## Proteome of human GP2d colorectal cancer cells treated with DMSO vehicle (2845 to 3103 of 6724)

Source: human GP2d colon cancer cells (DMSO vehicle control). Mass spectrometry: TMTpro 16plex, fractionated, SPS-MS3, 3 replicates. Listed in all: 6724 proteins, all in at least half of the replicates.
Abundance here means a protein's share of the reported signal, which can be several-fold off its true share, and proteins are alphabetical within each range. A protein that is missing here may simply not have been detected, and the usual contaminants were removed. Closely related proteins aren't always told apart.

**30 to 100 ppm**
* AAGAB
* ACBD6
* ACSS1
* ADISSP
* AFG2A
* AK6
* ALDH16A1
* ALDH3A1
* ANAPC4
* AP4E1
* APOBR
* ARHGAP27
* ARHGAP5
* ARHGEF10
* ARID1A
* ARRB2
* ATG7
* ATL2
* ATOX1
* BAG1
* BICD2
* BLM
* BLOC1S1
* BNIP1
* BRAP
* BRD2
* BUD23
* C1orf198
* CACTIN
* CAMK2G
* CAPN7
* CBR4
* CCDC43
* CCNB1
* CD44
* CDC123
* CDC20
* CDC37L1
* CDH3
* CFAP298
* CFDP1
* CHDH
* CMTR1
* CNNM3
* CNOT4
* COX19
* COX6B1
* COX6C
* CRTAP
* CRYBG2
* CRYZL1
* CTTNBP2NL
* CWC27
* CYC1
* DAPK3
* DDX24
* DERA
* DHTKD1
* DLGAP5
* DMAP1
* DNAAF10
* DNAJC1
* DOCK6
* DPH6
* DTX3L
* EDF1
* EIF1AD
* ELMO3
* ELP2
* EMC3
* ENDOG
* EPHB4
* ERLIN1
* EXOC1
* EXOSC1
* EXOSC2
* EXOSC8
* FAM107B
* FAM120B
* FAM177A1
* FBXL6
* FKBP15
* FKBP2
* GLB1L2
* GOLPH3
* GPR89B/GPR89A
* GPX1
* GRAMD4
* GRHL2
* GSN
* GSTM4/GSTM1
* GTF3C3
* H1-0
* H1-3
* HAUS3
* HCCS
* HDDC2
* HECTD1
* HELLS
* HEXIM1
* HNRNPL
* HPF1
* HS1BP3
* HUS1
* IFIT5
* IKBKG
* IMPA2
* INCENP
* ISOC2
* KIF16B
* KIF3B
* KLC4
* KNL1
* KPNA6
* LAMTOR3
* LARP4
* LPP
* LRATD1
* LRIF1
* LRWD1
* MAPK8
* MAPKAPK3
* MARCHF5
* MED12
* MED23
* MFSD10
* MIA2
* MICALL1
* MICU1
* MIF
* MINPP1
* MMS19
* MORF4L1
* MPZL1
* MRE11
* MRPL55
* MRPS18A
* MRPS18B
* MRPS6
* MTMR12
* MTO1
* MYCBP2
* N4BP1
* NARS2
* NCK2
* NF2
* NFATC2IP
* NFKBIB
* NFS1
* NFYC
* NMNAT1
* NOL7
* NOM1
* NOP53
* NPTN
* NUDCD3
* NUDT16
* P3H1
* PAFAH2
* PDPR
* PDZD8
* PELO
* PGGT1B
* PHF3
* PHKB
* PHYH
* PIP4K2C
* PNO1
* POLE3
* POU2F1
* PPP1R13L
* PPP6R1
* PRKAR1A
* PRKRIP1
* PRRC2B
* PSMD9
* PTP4A1
* PYCARD
* QNG1
* QSOX1
* RAB12
* RAB23
* RAB3A
* RAB3GAP1
* RAB9A
* RABL6
* RAPGEF6
* RASA1
* RBBP7
* RBM7
* RBMX
* RFC4
* RFC5
* RGS10
* RHOG
* RMND1
* RNF214
* RRAGB/RRAGA
* RRN3
* SAP30BP
* SCCPDH
* SDR39U1
* SELENOS
* SEPTIN8
* SH3BGRL
* SIL1
* SKIC8
* SLC25A10
* SLC25A22
* SLC33A1
* SLX9
* SMAD4
* SMARCB1
* SMG1
* SMG8
* SMIM12
* SNRPA1
* SNRPD3
* SOWAHC
* SPAG5
* SPCS1
* SPINT1
* STAM2
* STRN
* STX5
* SULT1B1
* TAOK1
* TAP1
* TAX1BP3
* TBC1D13
* TCOF1
* TERF2IP
* TIMM13
* TJP3
* TMEM205
* TMEM62
* TNS4
* TTC38
* TTF2
* TUBA1C
* TXN2
* TXNDC9
* UBA5
* USP4
* VAMP3
* VPS45
* WASH3P/WASH2P/WASHC1/…
* WDFY3
* WDR5
* WDR74
* WFS1
* WNK2
* YTHDC2
* ZC3H7B
* ZFYVE19
* ZNF280C
* ZNF512
* ZNF800
* ZNHIT6